CRABP2, Cellular retinoic acid-binding protein 2 in Macaca mulatta

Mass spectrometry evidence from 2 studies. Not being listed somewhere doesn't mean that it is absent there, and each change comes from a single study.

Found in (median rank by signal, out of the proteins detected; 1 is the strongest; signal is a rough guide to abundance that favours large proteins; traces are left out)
skeletal muscle	no. 240 of 2000 (1 study)
facial skin	no. 700 of 3400 (1 study)
skin of back	no. 1000 of 5300 (1 study)
fallopian tube	no. 1700 of 6400 (1 study)

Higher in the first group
gestation day 110 vs day 85, in albumin-depleted amniotic fluid from pregnant rhesus macaques: 1.5x (n=7)